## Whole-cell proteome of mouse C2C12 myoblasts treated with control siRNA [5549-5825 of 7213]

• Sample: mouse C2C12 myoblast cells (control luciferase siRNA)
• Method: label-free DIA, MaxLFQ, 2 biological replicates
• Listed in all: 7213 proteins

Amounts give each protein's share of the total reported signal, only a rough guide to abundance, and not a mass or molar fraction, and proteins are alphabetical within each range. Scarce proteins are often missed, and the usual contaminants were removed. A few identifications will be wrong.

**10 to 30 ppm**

| Gene | Description |
| --- | --- |
| Aamdc | Mth938 domain-containing protein |
| Abhd1 | Protein ABHD1 |
| Abhd11 | sn-1-specific diacylglycerol lipase ABHD11 |
| Acad10 | Acyl-CoA dehydrogenase family member 10 |
| Adat3 | Probable inactive tRNA-specific adenosine deaminase-like protein 3 |
| Adcy9 | Adenylate cyclase type 9 |
| Aebp2 | Zinc finger protein AEBP2 |
| Akap10 | A-kinase anchor protein 10, mitochondrial |
| Alg10b | Dol-P-Glc:Glc(2)Man(9)GlcNAc(2)-PP-Dol alpha-1,2-glucosyltransferase |
| Alpk2 | Alpha-protein kinase 2 |
| Als2 | Alsin |
| Ankrd50 | Ankyrin repeat domain 50 |
| Ap5b1 | AP-5 complex subunit beta-1 |
| Arl14ep | ARL14 effector protein |
| Armh3 | Armadillo-like helical domain-containing protein 3 |
| Atp5pf | ATP synthase peripheral stalk subunit F6, mitochondrial |
| Bach1 | Transcription regulator protein BACH1 |
| Banp | Protein BANP |
| Bbs2 | BBSome complex member BBS2 |
| Birc2 | Baculoviral IAP repeat-containing protein 2 |
| Bola1 | BolA-like protein 1 |
| Brpf1 | Peregrin |
| Bub1b | Mitotic checkpoint serine/threonine-protein kinase BUB1 beta |
| Camkk1 | Calcium/calmodulin-dependent protein kinase kinase 1 |
| Camkk2 | Calcium/calmodulin-dependent protein kinase kinase 2 |
| Cdc45 | Cell division control protein 45 homolog |
| Cdk20 | Cyclin-dependent kinase 20 |
| Cenpp | Centromere protein P |
| Cep89 | Centrosomal protein of 89 kDa |
| Cercam | Inactive glycosyltransferase 25 family member 3 |
| Cfap410 | Cilia- and flagella-associated protein 410 |
| Cgnl1 | Cingulin-like protein 1 |
| Chd7 | Chromodomain-helicase-DNA-binding protein 7 |
| Ciao2a | Cytosolic iron-sulfur assembly component 2A |
| Ciz1 | CDKN1A-interacting zinc finger protein 1 |
| Cks1b | Cyclin-dependent kinases regulatory subunit 1 |
| Cmc2 | COX assembly mitochondrial protein 2 homolog |
| Col5a1 | Collagen alpha-1(V) chain |
| Cops7b | COP9 signalosome complex subunit 7b |
| Cox15 | Heme A synthase COX15 |
| Cracd | Capping protein-inhibiting regulator of actin dynamics |
| Csf2rb | Cytokine receptor common subunit beta |
| Cstpp1 | Centriolar satellite-associated tubulin polyglutamylase complex regulator 1 |
| Cutc | Copper homeostasis protein cutC homolog |
| Cxxc1 | CXXC-type zinc finger protein 1 |
| Cyp39a1 | 24-hydroxycholesterol 7-alpha-hydroxylase |
| Dalrd3 | DALR anticodon-binding domain-containing protein 3 |
| Decr2 | Peroxisomal 2,4-dienoyl-CoA reductase [(3E)-enoyl-CoA-producing] |
| Dennd6a | Protein DENND6A |
| Dhx33 | ATP-dependent RNA helicase DHX33 |
| Dhx40 | Probable ATP-dependent RNA helicase DHX40 |
| Dnajc25 | DnaJ homolog subfamily C member 25 |
| Dnph1 | 5-hydroxymethyl-dUMP N-hydrolase |
| Dpy19l3 | Protein C-mannosyl-transferase DPY19L3 |
| Dram2 | DNA damage-regulated autophagy modulator protein 2 |
| Drosha | Ribonuclease 3 |
| Dsn1 | Kinetochore-associated protein DSN1 homolog |
| Ehbp1 | EH domain-binding protein 1 |
| Eif1ad | Probable RNA-binding protein EIF1AD |
| Enpp3 | Ectonucleotide pyrophosphatase/phosphodiesterase family member 3 |
| Ephb3 | Ephrin type-B receptor 3 |
| Ergic2 | Endoplasmic reticulum-Golgi intermediate compartment protein 2 |
| Ext1 | Exostosin-1 |
| F2r | Proteinase-activated receptor 1 |
| Fam110a | Protein FAM110A |
| Fam118b | Protein FAM118B |
| Fam120b | Constitutive coactivator of peroxisome proliferator-activated receptor gamma |
| Fanci | Fanconi anemia group I protein homolog |
| Fbln2 | Fibulin-2 |
| Fbxl20 | F-box/LRR-repeat protein 20 |
| Fbxo2 | F-box only protein 2 |
| Fcf1 | rRNA-processing protein FCF1 homolog |
| Fdft1 | Squalene synthase |
| Fggy | FGGY carbohydrate kinase domain-containing protein |
| Fpgt | Fucose-1-phosphate guanylyltransferase |
| Gab1 | GRB2-associated-binding protein 1 |
| Galnt4 | Polypeptide N-acetylgalactosaminyltransferase 4 |
| Gas2l1 | GAS2-like protein 1 |
| Gbp2 | Guanylate-binding protein 2 |
| Gemin6 | Gem-associated protein 6 |
| Gins1 | DNA replication complex GINS protein PSF1 |
| Golm2 | Protein GOLM2 |
| Gpatch8 | G patch domain-containing protein 8 |
| Gpcpd1 | Glycerophosphocholine phosphodiesterase GPCPD1 |
| Grip2 | Glutamate receptor-interacting protein 2 |
| Grk6 | G protein-coupled receptor kinase 6 |
| Gtf2h4 | General transcription factor IIH subunit 4 |
| Gtpbp10 | GTP-binding protein 10 |
| Guf1 | Translation factor Guf1, mitochondrial |
| Hectd4 | HECT domain E3 ubiquitin protein ligase 4 |
| Hirip3 | HIRA-interacting protein 3 |
| Hmgn3 | High mobility group nucleosome-binding domain-containing protein 3 |
| Hsd3b7 | 3 beta-hydroxysteroid dehydrogenase type 7 |
| Htra1 | Serine protease HTRA1 |
| Ift27 | Intraflagellar transport protein 27 homolog |
| Ints15 | Integrator complex subunit 15 |
| Irak1 | Interleukin-1 receptor-associated kinase 1 |
| Itfg2 | KICSTOR complex protein ITFG2 |
| Jpt1 | Jupiter microtubule associated homolog 1 |
| Jun | Transcription factor Jun |
| Kansl1l | KAT8 regulatory NSL complex subunit 1-like protein |
| Kansl2 | KAT8 regulatory NSL complex subunit 2 |
| Kat14 | Cysteine-rich protein 2-binding protein |
| Katnbl1 | KATNB1-like protein 1 |
| Kbtbd4 | Kelch repeat and BTB domain-containing protein 4 |
| Kctd5 | BTB/POZ domain-containing protein KCTD5 |
| Khdc4 | KH homology domain-containing protein 4 |
| Kiaa0319l | Dyslexia-associated protein KIAA0319-like protein |
| Klf5 | Krueppel-like factor 5 |
| Klhl22 | Kelch-like protein 22 |
| Kmt2a | Histone-lysine N-methyltransferase 2A |
| Knl1 | Outer kinetochore KNL1 complex subunit KNL1 |
| L3hypdh | Trans-L-3-hydroxyproline dehydratase |
| Ldlr | Low-density lipoprotein receptor |
| Lin9 | Protein lin-9 homolog |
| Lmf1 | Lipase maturation factor 1 |
| Lrif1 | Ligand-dependent nuclear receptor-interacting factor 1 |
| Lrp6 | Low-density lipoprotein receptor-related protein 6 |
| LRWD1 | Leucine-rich repeat and WD repeat-containing protein 1 |
| Madd | MAP kinase-activating death domain protein |
| Malsu1 | Mitochondrial assembly of ribosomal large subunit protein 1 |
| Mapkap1 | Target of rapamycin complex 2 subunit MAPKAP1 |
| Mbd3 | Methyl-CpG-binding domain protein 3 |
| Med4 | Mediator of RNA polymerase II transcription subunit 4 |
| Med6 | Mediator of RNA polymerase II transcription subunit 6 |
| Mettl21A | Protein N-lysine methyltransferase METTL21A |
| Mettl5 | rRNA N(6)-adenosine-methyltransferase METTL5 |
| Micos13 | MICOS complex subunit MIC13 |
| Mios | GATOR2 complex protein MIOS |
| Mocs2 | Molybdopterin synthase catalytic subunit |
| Mrps18b | Small ribosomal subunit protein mS40 |
| Mtatp6 | ATP synthase F(0) complex subunit a |
| Mtcl3 | Microtubule cross-linking factor 3 |
| Mtg1 | Mitochondrial ribosome-associated GTPase 1 |
| Mtmr12 | Myotubularin-related protein 12 |
| Mtmr14 | Phosphatidylinositol-3,5-bisphosphate 3-phosphatase MTMR14 |
| Mtrf1l | Peptide chain release factor 1-like, mitochondrial |
| Mycbp2 | E3 ubiquitin-protein ligase MYCBP2 |
| Naa38 | N-alpha-acetyltransferase 38, NatC auxiliary subunit |
| Nat2 | Arylamine N-acetyltransferase 2 |
| Nat9 | Alpha/beta-tubulin-N-acetyltransferase 9 |
| Nbr1 | Next to BRCA1 gene 1 protein |
| Ndufaf6 | NADH dehydrogenase (ubiquinone) complex I, assembly factor 6 |
| Nfrkb | Nuclear factor related to kappa-B-binding protein |
| Nfxl1 | Nuclear transcription factor, X-box-binding-like 1 |
| Nkap | NF-kappa-B-activating protein |
| Nktr | NK-tumor recognition protein |
| Nlrx1 | NLR family member X1 |
| Nr2c1 | Nuclear receptor subfamily 2 group C member 1 |
| Nrbp2 | Nuclear receptor-binding protein 2 |
| Nsl1 | Kinetochore-associated protein NSL1 homolog |
| Nsrp1 | Nuclear speckle splicing regulatory protein 1 |
| Nt5e | 5'-nucleotidase |
| Nudt19 | Acyl-coenzyme A diphosphatase NUDT19 |
| Nufip1 | FMR1-interacting protein NUFIP1 |
| Obi1 | ORC ubiquitin ligase 1 |
| Ogdhl | oxoglutarate dehydrogenase (succinyl-transferring) |
| Ogg1 | N-glycosylase/DNA lyase |
| Osbpl6 | Oxysterol-binding protein-related protein 6 |
| Otud3 | OTU domain-containing protein 3 |
| Oxnad1 | Oxidoreductase NAD-binding domain-containing protein 1 |
| Pask | PAS domain-containing serine/threonine-protein kinase |
| Paxip1 | PAX-interacting protein 1 |
| Pcdh7 | Protocadherin 7 |
| Pclo | Protein piccolo |
| Pfdn1 | Prefoldin subunit 1 |
| Plek | Pleckstrin |
| Plpp2 | Phospholipid phosphatase 2 |
| Plxna2 | Plexin-A2 |
| Pms1 | PMS1 homolog 1, mismatch repair system component |
| Polr3e | DNA-directed RNA polymerase III subunit RPC5 |
| Polrmt | DNA-directed RNA polymerase, mitochondrial |
| Prepl | Prolyl endopeptidase-like |
| Prkx | cAMP-dependent protein kinase catalytic subunit PRKX |
| Prr14 | Proline-rich protein 14 |
| Ptcd2 | Pentatricopeptide repeat-containing protein 2, mitochondrial |
| Ptpn6 | Tyrosine-protein phosphatase non-receptor type 6 |
| Ptprm | Receptor-type tyrosine-protein phosphatase mu |
| Ptrh1 | Probable peptidyl-tRNA hydrolase |
| Q5XFZ0 | UPF0711 protein C18orf21 homolog |
| R3hcc1 | R3H and coiled-coil domain-containing protein 1 |
| R3hcc1l | Coiled-coil domain-containing protein R3HCC1L |
| Rab27a | Ras-related protein Rab-27A |
| Rab3b | Ras-related protein Rab-3B |
| Rb1 | Retinoblastoma-associated protein |
| Rbl2 | Retinoblastoma-like protein 2 |
| Rbm12b2 | RNA-binding protein 12B-B |
| Rc3h2 | Roquin-2 |
| Rchy1 | RING finger and CHY zinc finger domain-containing protein 1 |
| Rcor3 | REST corepressor 3 |
| Rlim | E3 ubiquitin-protein ligase RLIM |
| Rnf6 | E3 ubiquitin-protein ligase RNF6 |
| Rrp36 | Ribosomal RNA processing protein 36 homolog |
| Rsl24d1 | Probable ribosome biogenesis protein RLP24 |
| Rxra | Retinoic acid receptor RXR-alpha |
| Sash1 | SAM and SH3 domain-containing protein 1 |
| Sdc2 | Syndecan-2 |
| Serinc3 | Serine incorporator 3 |
| Sfxn2 | Sideroflexin-2 |
| Sin3b | Paired amphipathic helix protein Sin3b |
| Ska1 | SKA complex subunit 1 |
| Slc1a5 | Neutral amino acid transporter B(0) |
| Slc20a1 | Sodium-dependent phosphate transporter 1 |
| Slc35a3 | UDP-N-acetylglucosamine transporter |
| Slc35e1 | Solute carrier family 35 member E1 |
| Slc39a14 | Metal cation symporter ZIP14 |
| Slc39a6 | Zinc transporter ZIP6 |
| Slc7a1 | High affinity cationic amino acid transporter 1 |
| Smc5 | Structural maintenance of chromosomes protein 5 |
| Smpdl3a | Cyclic GMP-AMP phosphodiesterase SMPDL3A |
| Smurf2 | E3 ubiquitin-protein ligase SMURF2 |
| Snx16 | Sorting nexin-16 |
| Snx21 | Sorting nexin-21 |
| Sp1 | Transcription factor Sp1 |
| Spag5 | Sperm-associated antigen 5 |
| Spen | Msx2-interacting protein |
| Sppl2b | Signal peptide peptidase-like 2B |
| Spry2 | Protein sprouty homolog 2 |
| Spty2d1 | Protein SPT2 homolog |
| Ston2 | Stonin-2 |
| Stx2 | Syntaxin-2 |
| Swi5 | DNA repair protein SWI5 homolog |
| Szt2 | KICSTOR complex protein SZT2 |
| Tada1 | Transcriptional adapter 1 |
| Taf5l | TAF5-like RNA polymerase II p300/CBP-associated factor-associated factor 65 kDa subunit 5L |
| Tbc1d2b | TBC1 domain family member 2B |
| Tbc1d7 | TBC1 domain family member 7 |
| Tbp | TATA-box-binding protein |
| Terf2 | Telomeric repeat-binding factor 2 |
| Tfb2m | Dimethyladenosine transferase 2, mitochondrial |
| Tgfb1 | Transforming growth factor beta-1 proprotein |
| Timm13 | Mitochondrial import inner membrane translocase subunit Tim13 |
| Tma16 | Translation machinery-associated protein 16 |
| Tmed8 | Protein TMED8 |
| Tmem106a | Transmembrane protein 106A |
| Tmem129 | E3 ubiquitin-protein ligase TM129 |
| Tmem245 | Transmembrane protein 245 |
| Tmem38b | Trimeric intracellular cation channel type B |
| Tnk2 | Activated CDC42 kinase 1 |
| Tor2a | Prosalusin |
| Tor4a | Torsin-4A |
| Tpgs1 | Tubulin polyglutamylase complex subunit 1 |
| Trappc10 | Trafficking protein particle complex subunit 10 |
| Trim11 | E3 ubiquitin-protein ligase TRIM11 |
| Trim24 | Transcription intermediary factor 1-alpha |
| Trmt11 | tRNA (guanine(10)-N(2))-methyltransferase TRMT11 |
| Trmt44 | Probable tRNA (uracil-O(2)-)-methyltransferase |
| Trmt61a | tRNA (adenine(58)-N(1))-methyltransferase catalytic subunit TRMT61A |
| Trmu | Mitochondrial tRNA-specific 2-thiouridylase 1 |
| Trpm4 | Transient receptor potential cation channel subfamily M member 4 |
| Tsc22d4 | TSC22 domain family protein 4 |
| Tstd2 | Thiosulfate sulfurtransferase/rhodanese-like domain-containing protein 2 |
| Ttc7a | Tetratricopeptide repeat protein 7A |
| Ttc8 | Tetratricopeptide repeat protein 8 |
| Txndc11 | Thioredoxin domain-containing protein 11 |
| Tyw5 | tRNA wybutosine-synthesizing protein 5 |
| Ubl7 | Ubiquitin-like protein 7 |
| Utp25 | U3 small nucleolar RNA-associated protein 25 homolog |
| Vangl1 | Vang-like protein 1 |
| Vps13d | Vacuolar protein sorting 13D |
| Wdr19 | WD repeat-containing protein 19 |
| Wdsub1 | WD repeat, SAM and U-box domain-containing protein 1 |
| Xpo6 | Exportin-6 |
| Yif1a | Protein YIF1A |
| Zbtb10 | Zinc finger and BTB domain-containing 10 |
| Zc3h3 | Zinc finger CCCH domain-containing protein 3 |
| Zdhhc17 | Palmitoyltransferase ZDHHC17 |
| Zfp827 | Zinc finger protein 827 |
| Zfyve21 | Zinc finger FYVE domain-containing protein 21 |
| Zgpat | Zinc finger CCCH-type with G patch domain-containing protein |
| Zhx1 | Zinc fingers and homeoboxes protein 1 |
| Zmym4 | Zinc finger MYM-type protein 4 |
| Znf219 | Zinc finger protein 219 |
| Znf318 | Zinc finger protein 318 |
| Znf593 | Zinc finger protein 593 |
| Znf654 | Zinc finger protein 654 |
| Zscan26 | Zinc finger and SCAN domain-containing protein 26 |